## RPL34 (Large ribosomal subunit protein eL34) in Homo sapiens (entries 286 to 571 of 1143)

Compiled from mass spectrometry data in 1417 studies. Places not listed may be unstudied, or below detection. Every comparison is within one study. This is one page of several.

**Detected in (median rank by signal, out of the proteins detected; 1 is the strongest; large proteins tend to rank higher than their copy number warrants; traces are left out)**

- Ewing sarcoma xenograft tumors (Homo sapiens with Mus musculus)	#530 of 5600 (1 study)
- transplanted colon organoids	#480 of 4700 (1 study)
- olfactory mucosa	#410 of 3300 (1 study)
- MDA-MB-435 cells	#320 of 2000 (1 study)
- Huh7 cells (Homo sapiens with Dengue virus)	#310 of 1800 (1 study)
- LS1034 cells	#640 of 7900 (1 study)
- Capan-2 cells	#430 of 3600 (2 studies, 410 to 450)
- head and neck squamous cell carcinoma tumor	#700 of 9200 (1 study)
- bone marrow	#450 of 3800 (2 studies, 300 to 600)
- BT-20 cells	#560 of 6000 (2 studies, 340 to 790)
- H4 neuroglioma cells	#430 of 3500 (1 study)
- Huh7 cells (Homo sapiens with Severe acute respiratory syndrome coronavirus 2)	#560 of 5900 (2 studies, 320 to 800)
- cancer cell lines	#610 of 6900 (2 studies, 490 to 730)
- cancer-associated fibroblasts	#600 of 6700 (2 studies, 550 to 650)
- THP-1 macrophages	#460 of 4000 (10 studies, middle half 380 to 770)
- SET-2 cells	#570 of 5900 (1 study)
- articular cartilage	#460 of 3800 (2 studies, 260 to 660)
- NCI-H1975 cells	#540 of 5500 (2 studies, 120 to 970)
- teratoma	#430 of 3400 (1 study)
- astrocytes	#460 of 4000 (3 studies, 370 to 1300)
- placental villi	#420 of 3200 (1 study)
- astrocytes (Homo sapiens with Severe acute respiratory syndrome coronavirus 2)	#550 of 5600 (1 study)
- bronchoalveolar lavage fluid	#510 of 4600 (1 study)
- fibroblasts (Homo sapiens with Murine respirovirus)	#640 of 7300 (1 study)
- ChiPS4 cells	#470 of 3900 (1 study)
- SeAx cells	#440 of 3500 (1 study)
- Huh7 cells (Homo sapiens with MERS coronavirus)	#620 of 6900 (1 study)
- Burkitt lymphoma tumor	#530 of 4900 (1 study)
- breast cell lines	#370 of 2300 (1 study)
- GSC456 glioblastoma stem cells	#630 of 7000 (1 study)
- fibroblasts (Homo sapiens with human cytomegalovirus)	#620 of 6600 (1 study)
- activated CD4+ T cells	#450 of 3400 (1 study)
- colon	#400 of 2700 (9 studies, middle half 140 to 600)
- BE(2)-C cells	#560 of 5400 (2 studies, 340 to 780)
- HCT116 cells	#560 of 5400 (32 studies, middle half 340 to 870)
- pancreatic stroma	#340 of 2000 (1 study)
- MCF7 and T47D cells	#660 of 7400 (1 study)
- liver sinusoidal endothelial cells	#640 of 6800 (1 study)
- gastric tumor tissue	#300 of 1500 (1 study)
- PEO1 cells	#620 of 6300 (1 study)
- thoracic aorta	#640 of 6800 (1 study)
- ME-1 cells	#590 of 5800 (1 study)
- H1944 cells	#400 of 2700 (1 study)
- primary hepatocytes	#550 of 4900 (3 studies, 440 to 960)
- WM989-A6-G3 cells	#130 of 280 (1 study)
- PC-3 cells	#630 of 6400 (9 studies, middle half 520 to 1600)
- A549 cells (Homo sapiens with Simian adenovirus Y25 with Severe acute respiratory syndrome coronavirus 2)	#630 of 6400 (1 study)
- Kasumi-1 cells	#530 of 4500 (3 studies, 330 to 980)
- colon organoids	#580 of 5400 (2 studies, 260 to 900)
- C3A cells	#470 of 3400 (1 study)
- bone marrow mesenchymal stromal cells	#550 of 4800 (2 studies, 280 to 830)
- 2102Ep cells	#450 of 3200 (1 study)
- RMG-1 cells	#400 of 2500 (1 study)
- ML-2 cells	#610 of 5800 (1 study)
- adrenal gland	#640 of 6300 (3 studies, 410 to 1200)
- terminal ileum	#310 of 1500 (1 study)
- HaCaT cells (Homo sapiens with Human alphaherpesvirus 1)	#610 of 5800 (1 study)
- myocardium	#430 of 2800 (1 study)
- astrocytes (Homo sapiens with Human immunodeficiency virus 1 with Severe acute respiratory syndrome coronavirus 2)	#600 of 5600 (1 study)
- iPSC-derived macrophages	#540 of 4500 (4 studies, 440 to 1100)
- HepaRG cells	#380 of 2200 (3 studies, 350 to 470)
- hepatic stellate cells	#650 of 6400 (1 study)
- A431/CCKBR cells	#480 of 3500 (1 study)
- A1847 cells	#540 of 4400 (1 study)
- testicular peritubular cells	#410 of 2600 (2 studies, 330 to 500)
- cardiac microtissue	#470 of 3300 (1 study)
- skin fibroblasts	#540 of 4300 (8 studies, middle half 350 to 690)
- naive B cells	#470 of 3300 (2 studies, 430 to 520)
- iPSC-derived neurons	#680 of 6800 (6 studies, 360 to 4300)
- iPSC-derived podocytes	#480 of 3400 (1 study)
- KMS-34 cells	#570 of 4700 (1 study)
- EBC-1 cells	#700 of 7100 (1 study)
- thyroid gland	#530 of 4000 (3 studies, 330 to 660)
- pelvis	#620 of 5400 (1 study)
- AML cells	#640 of 5800 (4 studies, 250 to 1800)
- embryo	#290 of 1200 (1 study)
- RKO cells	#610 of 5200 (9 studies, middle half 260 to 1000)
- PNT1A cells	#620 of 5300 (1 study)
- WM-266-4 cells	#420 of 2500 (1 study)
- OV81.2 cells	#720 of 7200 (1 study)
- U2OS cells	#590 of 4800 (20 studies, middle half 390 to 1400)
- CD8+ T cells	#390 of 2100 (3 studies, 160 to 530)
- cultured adipocytes	#660 of 6000 (1 study)
- NT2-D1 cells	#600 of 4800 (1 study)
- MOLT-16 cells	#500 of 3400 (1 study)
- ARPE-19 cells	#700 of 6600 (2 studies, 180 to 1200)
- Ewing sarcoma cells	#740 of 7300 (1 study)
- intestinal organoid monolayers (Homo sapiens with microbial community)	#690 of 6300 (1 study)
- pericytes (Homo sapiens with Human immunodeficiency virus 1 with Severe acute respiratory syndrome coronavirus 2)	#700 of 6500 (1 study)
- KYSE-270 cells	#790 of 8300 (1 study)
- SU.86.86 cells	#770 of 7900 (1 study)
- glioblastoma	#620 of 5000 (6 studies, 250 to 810)
- ventricular zone	#440 of 2600 (1 study)
- intestine	#450 of 2600 (1 study)
- pancreatic stellate cells	#460 of 2600 (2 studies, 200 to 720)
- podocytes	#460 of 2700 (2 studies, 400 to 520)
- HEK293T cells (Homo sapiens with Human immunodeficiency virus 2)	#250 of 820 (1 study)
- SUIT-2 cells	#430 of 2300 (2 studies, 310 to 540)
- skull	#580 of 4200 (2 studies, 490 to 670)
- NCI-H292 cells	#690 of 6000 (1 study)
- peripheral blood leukemia cells	#670 of 5600 (3 studies, 640 to 750)
- Caki-1 cells	#430 of 2300 (2 studies, 380 to 480)
- SK-N-BE(2) cells (Homo sapiens with Human alphaherpesvirus 3)	#670 of 5600 (1 study)
- SW48 cells	#520 of 3400 (1 study)
- nasal mucosa	#570 of 4000 (1 study)
- epidermal keratinocytes	#490 of 2900 (3 studies, 400 to 830)
- AML blasts	#680 of 5800 (2 studies, 400 to 970)
- OMM2.3 cells	#520 of 3300 (1 study)
- RH36 cells	#590 of 4300 (1 study)
- oral squamous cell carcinoma tissue	#380 of 1700 (1 study)
- liver spheroids	#560 of 3700 (2 studies, 270 to 840)
- sensorimotor cortex	#520 of 3200 (1 study)
- kidney tubules	#640 of 5000 (1 study)
- ACHN cells	#540 of 3400 (1 study)
- pericytes (Homo sapiens with Severe acute respiratory syndrome coronavirus 2)	#740 of 6500 (1 study)
- hTERT-BJ-5ta fibroblasts	#440 of 2300 (1 study)
- HMC3 cells	#830 of 8100 (2 studies, 660 to 1000)
- cardiac fibroblasts	#580 of 3900 (1 study)
- induced neurons	#710 of 5900 (5 studies, 340 to 2800)
- MDA-MB-468 cells	#700 of 5600 (5 studies, 530 to 2200)
- HFF-1 cells	#640 of 4700 (4 studies, 180 to 1000)
- metastatic pancreatic ductal adenocarcinoma tumor	#790 of 7000 (1 study)
- peripheral blood AML blasts	#700 of 5500 (1 study)
- OV231 cells	#800 of 7200 (1 study)
- patient-derived glioblastoma cells	#600 of 4100 (1 study)
- bone marrow stromal cells	#500 of 2800 (2 studies, 350 to 660)
- proximal tubular epithelial cells	#750 of 6400 (1 study)
- pheochromocytoma cells	#570 of 3600 (1 study)
- 1BR3-hTERT cells	#820 of 7400 (1 study)
- induced regulatory T cells	#560 of 3500 (1 study)
- Caki-2 cells	#440 of 2100 (2 studies, 340 to 540)
- SNU-C5 cells (Homo sapiens with Escherichia coli)	#920 of 9100 (1 study)
- neuroepithelial stem cells	#550 of 3200 (1 study)
- LN-229 cells	#430 of 2000 (2 studies, 360 to 500)
- keratinocytes	#620 of 4100 (6 studies, 200 to 1200)
- metastatic tumor	#440 of 2100 (1 study)
- HFE145 cells	#480 of 2400 (1 study)
- Hs 766T cells	#480 of 2400 (2 studies, 360 to 600)
- OVCAR-3 cells	#840 of 7300 (3 studies, 600 to 870)
- middle temporal gyrus	#560 of 3200 (1 study)
- cardiac organoids	#710 of 5200 (2 studies, 520 to 900)
- 22Rv1 cells	#710 of 5200 (7 studies, 91 to 1400)
- U251 cells	#730 of 5400 (3 studies, 91 to 960)
- blastocyst	#750 of 5800 (1 study)
- dermal lymphatic endothelial cells	#680 of 4600 (1 study)
- MOLT-4 cells	#740 of 5600 (2 studies, 610 to 870)
- Hs 578T cells	#740 of 5600 (2 studies, 580 to 920)
- uterine fluid	#490 of 2400 (1 study)
- CCRF-CEM cells	#610 of 3600 (1 study)
- KGN cells	#640 of 4100 (3 studies, 260 to 770)
- cortical plate	#510 of 2600 (1 study)
- HCC1937 cells	#650 of 4100 (1 study)
- naive T cells	#740 of 5400 (1 study)
- amnion	#470 of 2100 (1 study)
- OVCAR-8 cells	#810 of 6300 (2 studies, 340 to 1300)
- BT40 cells	#700 of 4600 (1 study)
- lung microvascular endothelial cells	#690 of 4600 (1 study)
- myoblasts	#530 of 2700 (2 studies, 490 to 560)
- diffuse intrinsic pontine glioma cells	#520 of 2600 (1 study)
- HaCaT cells	#580 of 3200 (8 studies, middle half 430 to 670)
- vertebra bone marrow	#760 of 5400 (1 study)
- osteoblasts	#870 of 7100 (1 study)
- coronary artery smooth muscle cells	#630 of 3600 (2 studies, 560 to 700)
- SNU-C5 cells	#930 of 8000 (1 study)
- brainstem organoids	#580 of 3000 (1 study)
- kidney organoids	#650 of 3800 (2 studies, 460 to 840)
- NUGC-4 cells	#510 of 2300 (1 study)
- OE19 cells	#600 of 3200 (1 study)
- alveolar type 2 epithelial cells	#540 of 2600 (1 study)
- NB4 cells	#740 of 4900 (2 studies, 500 to 980)
- tumor	#840 of 6200 (1 study)
- U-87 MG cells	#770 of 5200 (4 studies, 500 to 1000)
- SKOV3-IP1 cells	#850 of 6300 (1 study)
- cerebral organoids	#780 of 5400 (9 studies, middle half 560 to 970)
- TT cells	#970 of 8100 (1 study)
- KBM-7 cells	#940 of 7500 (1 study)
- NALM-6 cells	#970 of 8100 (1 study)
- A-498 cells	#790 of 5300 (2 studies, 550 to 1000)
- skull bone marrow	#720 of 4300 (1 study)
- MDA-MB-415 cells	#690 of 4000 (1 study)
- enteroids	#870 of 6300 (1 study)
- iPSC-derived microglia	#760 of 4800 (4 studies, 620 to 840)
- Caco-2 cells (Homo sapiens with Severe acute respiratory syndrome coronavirus 2)	#780 of 5100 (4 studies, 310 to 2100)
- HPB-ALL cells	#620 of 3200 (1 study)
- B cells	#590 of 2900 (3 studies, 460 to 1500)
- tonsil	#670 of 3600 (2 studies, 530 to 800)
- lung tumor	#790 of 5100 (4 studies, 460 to 1100)
- granulosa cells	#650 of 3400 (3 studies, 440 to 860)
- glioblastoma primary cells	#630 of 3200 (1 study)
- brain microvascular endothelial cells	#780 of 4900 (5 studies, 640 to 1800)
- OE33 cells	#760 of 4600 (2 studies, 260 to 1300)
- gastric tumor stroma	#440 of 1500 (1 study)
- lung	#620 of 3100 (7 studies, 260 to 1600)
- MRC-5 cells (Homo sapiens with Simian adenovirus Y25 with Severe acute respiratory syndrome coronavirus 2)	#870 of 5900 (1 study)
- endometrial organoids	#370 of 1100 (1 study)
- T47D cells	#740 of 4300 (8 studies, middle half 580 to 1500)
- CA1 region of hippocampus	#830 of 5300 (1 study)
- CFPAC-1 cells	#520 of 2100 (1 study)
- air-liquid interface bronchial epithelial cultures (Homo sapiens with Rhinovirus C)	#500 of 1900 (1 study)
- stem cell-derived cerebral organoids	#850 of 5600 (1 study)
- SQ20B cells	#650 of 3200 (1 study)
- pancreatic β-like cell spheroids	#560 of 2400 (1 study)
- MRC-5 cells	#790 of 4700 (2 studies, 570 to 1000)
- foreskin fibroblasts	#630 of 3000 (3 studies, 510 to 830)
- intracellular in epithelial cells (Pseudomonas aeruginosa with Homo sapiens)	#750 of 4200 (1 study)
- LNCaP cells	#820 of 5000 (8 studies, middle half 370 to 1400)
- pancreatic ductal adenocarcinoma cells	#440 of 1400 (1 study)
- HD-MB03 cells	#760 of 4300 (2 studies, 200 to 1300)
- liver	#800 of 4800 (18 studies, middle half 670 to 1000)
- urinary bladder	#650 of 3100 (2 studies, 630 to 660)
- breast lobules	#350 of 900 (1 study)
- cortical neurons	#540 of 2200 (1 study)
- HK-2 cells (Homo sapiens with Severe acute respiratory syndrome coronavirus 2)	#770 of 4300 (1 study)
- myotubes	#590 of 2500 (3 studies, 240 to 1100)
- anterior lens capsule	#860 of 5500 (1 study)
- iPSC-derived cardiomyocytes	#910 of 6000 (5 studies, 480 to 1700)
- NCI-H1568 cells	#1000 of 7200 (1 study)
- JHOC-5 cells	#980 of 6900 (2 studies, 220 to 1700)
- N/TERT keratinocytes	#810 of 4700 (1 study)
- MKL-1 cells (Homo sapiens with Merkel cell polyomavirus)	#740 of 3900 (1 study)
- HSMM-C3 cells	#760 of 4100 (1 study)
- spleen	#680 of 3200 (1 study)
- intrahepatic cholangiocarcinoma cell lines	#620 of 2700 (1 study)
- COR-L24 cells	#1100 of 8500 (1 study)
- HL-60 cells	#880 of 5400 (5 studies, 260 to 1300)
- MKN45 cells	#590 of 2400 (1 study)
- 2-cell embryo	#940 of 6100 (1 study)
- K029A cells	#990 of 6600 (1 study)
- P12-ICHIKAWA cells	#700 of 3300 (1 study)
- pancreatic neuroendocrine neoplasm	#1000 of 7000 (1 study)
- A549 cells (Homo sapiens with Influenza B virus)	#890 of 5300 (1 study)
- THP-1 macrophages (Homo sapiens with Vaccinia virus)	#1000 of 7200 (1 study)
- CD8+ T cell clones	#650 of 2800 (1 study)
- stem cell-derived cardiomyocyte aggregates	#770 of 4000 (1 study)
- bone marrow mesenchymal progenitor cells	#720 of 3500 (1 study)
- H1975 cells	#670 of 3000 (1 study)
- pleura	#920 of 5500 (1 study)
- synovial membrane	#1000 of 7000 (1 study)
- PC-3 and PC-3M cells	#630 of 2600 (1 study)
- SK-N-SH cells (Homo sapiens with Severe acute respiratory syndrome coronavirus 2)	#850 of 4600 (1 study)
- jejunal mucosa	#1000 of 6400 (1 study)
- A549 cells (Homo sapiens with Severe acute respiratory syndrome coronavirus 2)	#840 of 4500 (3 studies, 460 to 870)
- differentiated neurons	#710 of 3200 (1 study)
- 3D bone model	#730 of 3300 (1 study)
- GAMG cells	#1100 of 7000 (2 studies, 450 to 1700)
- dermal microvascular endothelial cells	#1000 of 6700 (2 studies, 630 to 1500)
- myoblasts (Homo sapiens with Zika virus)	#740 of 3300 (1 study)
- Huh7 cells (Homo sapiens with SARS coronavirus)	#1000 of 6500 (1 study)
- bone marrow leukemic blasts	#600 of 2200 (1 study)
- placenta barrier model	#1100 of 7000 (1 study)
- A673 cells	#1000 of 5900 (2 studies, 860 to 1100)
- differentiated SH-SY5Y cells	#470 of 1300 (1 study)
- osteosarcoma cells	#1100 of 7100 (1 study)
- jejunal enterocytes	#1000 of 6200 (1 study)
- maternal-fetal contact region	#450 of 1200 (1 study)
- frontal cortex	#790 of 3700 (3 studies, 580 to 1500)
- peripheral blood mononuclear cells	#1000 of 5900 (5 studies, 640 to 3300)
- SW1990 cells	#1100 of 7000 (1 study)
- bone marrow plasma cells	#920 of 4900 (2 studies, 450 to 1400)
- fibroblasts (Homo sapiens with Human betaherpesvirus 5)	#1100 of 6900 (1 study)
- C-33 A cells	#490 of 1400 (1 study)
- placental villi (Homo sapiens with Zika virus)	#750 of 3200 (1 study)
- PL45 cells	#660 of 2500 (1 study)
- honeycomb cyst airway	#790 of 3500 (1 study)
- ReN-derived astrocytes	#650 of 2300 (1 study)
- brown adipocytes	#740 of 3100 (1 study)
- giant cell tumor of bone cells	#1100 of 7000 (1 study)
- skin	#790 of 3400 (11 studies, middle half 320 to 1200)
- THP-1 cells (Homo sapiens with Mycobacterium marinum)	#750 of 3100 (1 study)
- monocytes	#730 of 2900 (4 studies, 470 to 1000)
- hepatocytes	#840 of 3800 (6 studies, 450 to 1000)
- duodenum	#520 of 1500 (1 study)
- thymus	#760 of 3100 (1 study)
- HFF-1 cells (Homo sapiens with Human betaherpesvirus 5)	#970 of 5100 (1 study)
- AC16 cells (Homo sapiens with Severe acute respiratory syndrome coronavirus 2)	#900 of 4400 (1 study)
- perirhinal cortex	#960 of 4900 (1 study)
- SU-DIPGXIII cells	#700 of 2600 (1 study)
- bone marrow mesenchymal stem cells	#870 of 4000 (3 studies, 120 to 1000)
- patient-derived tumoroids	#1100 of 6600 (1 study)
- LNCaP-abl cells	#600 of 1900 (1 study)
- TIG-3 cells	#1100 of 6700 (1 study)
- olfactory bulb	#800 of 3300 (1 study)
- alveoli	#520 of 1400 (1 study)
- colorectal tumor	#890 of 4000 (5 studies, 300 to 1700)
- H1688 cells	#650 of 2200 (1 study)
- dental pulp stem cells	#930 of 4400 (1 study)